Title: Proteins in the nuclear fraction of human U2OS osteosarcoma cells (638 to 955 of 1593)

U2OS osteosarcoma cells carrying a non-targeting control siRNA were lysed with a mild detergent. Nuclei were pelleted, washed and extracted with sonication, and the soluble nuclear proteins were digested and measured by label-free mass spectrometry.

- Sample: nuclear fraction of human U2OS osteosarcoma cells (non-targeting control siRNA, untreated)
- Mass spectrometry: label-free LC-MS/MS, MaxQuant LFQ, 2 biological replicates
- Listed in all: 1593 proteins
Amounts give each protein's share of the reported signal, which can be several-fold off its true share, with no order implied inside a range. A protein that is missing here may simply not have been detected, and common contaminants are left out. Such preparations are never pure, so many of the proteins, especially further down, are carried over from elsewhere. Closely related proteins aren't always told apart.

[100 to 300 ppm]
gene	usual location
AATF	nucleus and nucleolus
ABCD3	peroxisome
ABLIM1	cytoplasm and cytoskeleton
ADNP	nucleus and chromosome
AIFM1	mitochondrion and cytoplasm
AP2M1	cell membrane and membrane
AP2S1	cell membrane and membrane
AQR	nucleus and nucleoplasm
ARID1A	nucleus
ARPC4	cytoplasm and cytoskeleton
ARPC5	cytoplasm and cytoskeleton
ASPH	endoplasmic reticulum and sarcoplasmic reticulum membrane
ATAD2/ATAD2B	nucleus
ATP6V0D1	membrane and lysosome
BCL7C/BCL7B/BCL7A	
BMS1	nucleus and nucleolus
BOD1L1	chromosome
BRD4/BRDT	nucleus and chromosome
BTF3	cytoplasm and nucleus
BYSL	cytoplasm and nucleus
CADM1	cell membrane and synapse
CCDC86	nucleus and chromosome
CD2BP2	cytoplasm and nucleus
CDC42/RHOJ	cell membrane and cytoplasm
CDK1	nucleus and cytoplasm
CETN2/CETN1	cytoplasm and cytoskeleton
COX7A2L	mitochondrion
CPSF1	nucleus and nucleoplasm
CPSF6	nucleus and nucleoplasm
CRTAP	secreted and extracellular space
CSNK2A1/CSNK2A3	nucleus
CSTF3	nucleus
CTNNA1/CTNNA3	cytoplasm and cytoskeleton
CTNNB1	cytoplasm and nucleus
CTNND1	cell junction and adherens junction
CTTN	cytoplasm and cytoskeleton
CWC15	nucleus
DAD1	endoplasmic reticulum
DDX50	nucleus and nucleolus
DDX54	nucleus and nucleolus
DDX56	nucleus and nucleolus
DDX6	cytoplasm and p-body
DLG1/DLG2	cell membrane and basolateral cell membrane
DNAJA1	membrane and cytoplasm
DNTTIP2	nucleus and nucleolus
DPF2	nucleus and cytoplasm
EEF1A2	endoplasmic reticulum
EIF2S2	cytoplasm and cytosol
EIF3A	cytoplasm
EIF3B	cytoplasm and stress granule
EIF3D	cytoplasm
EIF3E	cytoplasm and nucleus
EIF3K	nucleus and cytoplasm
EIF3L	cytoplasm
EIF3M	cytoplasm
EIF4B	
EIF5B	cytoplasm
EMD	nucleus
ENAH/EVL	cytoplasm and cytoskeleton
ENY2	nucleus and nucleoplasm
ETF1	cytoplasm
EXOSC10	cytoplasm and nucleus
EXOSC5	nucleus and nucleolus
EXOSC7	nucleus and nucleolus
EXOSC9	cytoplasm and nucleus
FAM98A	
FAM98B	nucleus and cytoplasm
FARSA	cytoplasm
FARSB	cytoplasm
FLOT1	cell membrane and endosome
FNBP4	
FOSL2	nucleus
FUBP1	nucleus
GATAD2B	nucleus and chromosome
GLG1	Golgi and cytoplasm
GPRC5A	cell membrane and cytoplasmic vesicle membrane
HACD3	endoplasmic reticulum
HADHA	mitochondrion
HADHB	mitochondrion and endoplasmic reticulum
HDGFL2	nucleus and cytoplasm
HMG20A	nucleus
HMGA2	nucleus
HSPD1	mitochondrion
IGF2BP1/STXBP2/CDSN	nucleus and cytoplasm
IMP3	nucleus and nucleolus
IMP4	nucleus and nucleolus
INTS7	nucleus and chromosome
KDM1A	nucleus and chromosome
KRR1	nucleus and nucleolus
LAMTOR1	lysosome and late endosome membrane
LAMTOR2	late endosome membrane and lysosome
LAS1L	nucleus and nucleolus
LIG3	mitochondrion and nucleus
LIN7C/LIN7A/LIN7B	cell membrane and basolateral cell membrane
LSM2	nucleus
LSM3	nucleus
LUC7L2/FMC1	nucleus and nucleoplasm
MAGEB2/MAGEB4/MAGEB10/…	
MAP1B	cytoplasm and cytoskeleton
MBNL1/MBNL3/MBNL2	nucleus and cytoplasm
METAP1	cytoplasm
MKI67	chromosome and nucleus
MOGS	endoplasmic reticulum
MPHOSPH10	nucleus and nucleolus
MPRIP	cytoplasm and cytoskeleton
MRGBP	nucleus
MTCH1	mitochondrion
MTX2	mitochondrion
MYADM	membrane
MYEF2	nucleus
NCBP1	nucleus and cytoplasm
NDUFA2	mitochondrion
NDUFB5	mitochondrion
NDUFB8	mitochondrion
NDUFC2/NDUFC2-KCTD14	mitochondrion
NDUFS7	mitochondrion
NOC3L	nucleus and nucleolus
NOL10	nucleus and nucleolus
NOL7	nucleus and nucleolus
NSA2	nucleus and nucleolus
NUP35	nucleus and nuclear pore complex
NUP54	nucleus and nuclear pore complex
NUP85	nucleus and nuclear pore complex
NXF1	nucleus and nucleoplasm
OCIAD1	endosome
PBRM1	nucleus
PCM1	cytoplasm and cytoskeleton
PDCD6	endoplasmic reticulum and cytoplasmic vesicle
PDIA3	endoplasmic reticulum and melanosome
PHF6	nucleus and nucleolus
POLDIP3	nucleus and cytoplasm
POLR1C	nucleus and nucleolus
POLR1G	nucleus and nucleolus
POLR2C	nucleus
POLR2E	nucleus and nucleolus
POLR2I	nucleus and nucleolus
POM121C/POM121/POMZP3/…	nucleus and nuclear pore complex
PPHLN1	nucleus and cytoplasm
PPIL1	nucleus
PPP1R18	cytoplasm and cytoskeleton
PPP2CA/PPP2CB/PPP4C	cytoplasm and nucleus
PPP2R1A/PPP2R1B	cytoplasm and nucleus
PQBP1	nucleus and cytoplasmic granule
PRDX1/PRDX2	cytoplasm and melanosome
PRMT1/PRMT8	nucleus and nucleoplasm
PROCR	membrane
PRPF3	nucleus
PRPF31	nucleus and cajal body
PRPF38A	nucleus
PRPF6	nucleus and nucleoplasm
PTBP3	
PUM3	nucleus and nucleolus
RAB10	cytoplasmic vesicle membrane and Golgi
RAB35/RAB30	cell membrane and membrane
RAB39A/RAB6A/RAB6B	cell membrane and cytoplasmic vesicle
RAI14	cytoplasm and cytoskeleton
RAP2B	recycling endosome membrane
RBM15	nucleus and nucleoplasm
RBM28	nucleus and nucleolus
RBMXL1	nucleus
RCL1	nucleus and nucleolus
RFC1	nucleus
RFC4	nucleus
RFC5	nucleus
RHOA/RHOC	cell membrane and cytoplasm
RING1	nucleus
RNF2	nucleus and cytoplasm
RPA3	nucleus
RPL7L1	
RPP30	nucleus and nucleolus
RPRD1B/RPRD1A	nucleus
RPS27	cytoplasm and nucleus
RRAS	cell membrane
SAFB2	cytoplasm and nucleus
SCRIB	cell membrane and cell junction
SEC61A1/SEC61A2	endoplasmic reticulum
SEC61B	endoplasmic reticulum
SEH1L	chromosome and centromere
SENP3	nucleus and nucleolus
SEPTIN10	cytoplasm and cytoskeleton
SF1	nucleus
SFXN3	mitochondrion
SKP1	
SMARCA1	nucleus and chromosome
SMARCB1	nucleus
SMC3	nucleus and chromosome
SMCHD1	chromosome
SMNDC1	nucleus and cajal body
SNW1	nucleus
SS18	nucleus
STAU1	cytoplasm and rough endoplasmic reticulum
SUN1	nucleus
SUPT5H	nucleus
SYMPK	cytoplasm and cytoskeleton
TEX10	nucleus and nucleoplasm
THOC6	nucleus
TIMM13	mitochondrion
TMED10	endoplasmic reticulum and Golgi
TOX4/TOX3/TOX2/…	nucleus and chromosome
UHRF1	nucleus
UTP14A/UTP14C	nucleus and nucleolus
VASP	cytoplasm and cytoskeleton
WBP11	nucleus and cytoplasm
WDR82	nucleus and chromosome
WTAP	nucleus and nucleoplasm
XPO1	cytoplasm and nucleus
XRCC1	nucleus and chromosome
YTHDC1	nucleus
ZC3H14	nucleus and cytoplasm
ZC3H18	nucleus
ZNF185	cytoplasm and cytoskeleton
ZNF207	nucleus and chromosome
ZNF638	nucleus

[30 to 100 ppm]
symbol	usual location
ACTR2	cytoplasm and cytoskeleton
ACTR3/ACTR3B/ACTR3C	cytoplasm and cytoskeleton
ADD1/ADD2	cytoplasm and cytoskeleton
AHCTF1	cytoplasm and nucleus
APEX1	nucleus and nucleolus
ARL6IP4	nucleus and nucleolus
ATP1A1/ATP1A3/ATP1A2/…	cell membrane and basolateral cell membrane
ATP5F1A	mitochondrion and cell membrane
CAPZA2	
CCDC12	
CD40	cell membrane and secreted
CDC73	nucleus
CHLSN	secreted
CMAS	nucleus
COIL	nucleus and cajal body
CPSF7	nucleus and cytoplasm
CRNKL1	nucleus
CSNK2B	nucleus
DCAF13	nucleus and nucleolus
DDB2	nucleus and chromosome
DECR1	mitochondrion
DHX30	cytoplasm and mitochondrion
DLST	mitochondrion and nucleus
DNMT1	nucleus
DRG1	nucleus and cytoplasm
EDIL3	secreted
EIF3C/EIF3CL	cytoplasm
EIF3H	cytoplasm
EIF4G1/EIF4G3/C7orf57	cytoplasm and nucleus
EXOSC2	cytoplasm and nucleus
EXOSC6	cytoplasm and nucleus
GNA13/GNAZ	cell membrane and melanosome
GRWD1	nucleus and nucleolus
GTF2I/GTF2IRD2/GTF2IRD2B	cytoplasm and nucleus
H1-5	nucleus and chromosome
HMGN5	nucleus
IFI16/PYHIN1	nucleus and cytoplasm
ISY1	nucleus
KHSRP	nucleus and cytoplasm
KRI1	
LSM5	nucleus
LSM6	cytoplasm and nucleus
MBD3	nucleus and chromosome
MLEC	endoplasmic reticulum
MSI2/MSI1	cytoplasm
MTA3	nucleus and cytoplasm
MTX1	membrane and mitochondrion
MYOF	cell membrane and nucleus
NCBP2	nucleus and cytoplasm
NDUFA11	mitochondrion
NDUFA12	mitochondrion
NDUFA7	mitochondrion
NDUFS4	mitochondrion
NOC4L	nucleus and nucleolus
NOL9	nucleus and nucleolus
NUP153	nucleus and nuclear pore complex
NUP214	nucleus and nuclear pore complex
NUP88	nucleus and nuclear pore complex
P4HB	endoplasmic reticulum and melanosome
PAF1	nucleus
PDS5B	nucleus
PNKP	nucleus and chromosome
POLR2A	nucleus and cytoplasm
POLR2B	nucleus
PPIA/PPIAL4F/PPIAL4C/…	cytoplasm and secreted
PPP1R12A	cytoplasm and cytoskeleton
PPP1R9B	cytoplasm and cytoskeleton
PRP4K	nucleus and chromosome
PWP1	nucleus and nucleolus
RBM19	nucleus and nucleolus
RIF1	nucleus and chromosome
RIOX1	nucleus and nucleolus
RPA1	nucleus and pml body
RRP15	
RSF1	nucleus
RUNX1	nucleus
SAP30BP	nucleus
SGPL1	endoplasmic reticulum
SIN3A	nucleus and nucleolus
SKIC8	nucleus and cytoplasm
SLC25A10	mitochondrion
SLC25A12	mitochondrion
SLIRP	mitochondrion and nucleus
SMARCD2	nucleus
SNAP23	cell membrane and synapse
SP3	nucleus and pml body
STOM	cell membrane and cytoplasm
SVIL	cell membrane and cytoplasm
THOC1	nucleus and nucleoplasm
THOC2	nucleus and cytoplasm
TIMM9	mitochondrion
TOMM7	mitochondrion
TOR1AIP1/TOR1AIP2	nucleus
TUBA1A	cytoplasm and cytoskeleton
UTP20	nucleus and nucleolus
UTP6	nucleus and nucleolus
VAPB	endoplasmic reticulum
WDR46	nucleus and nucleolus
XAB2	nucleus
YWHAB	cytoplasm and melanosome
YWHAG	cytoplasm and cytosol
ZC3H11A/ZC3H11B	nucleus
ZC3H15	cytoplasm and nucleus
ZMYM3	nucleus
ZMYND8	nucleus and chromosome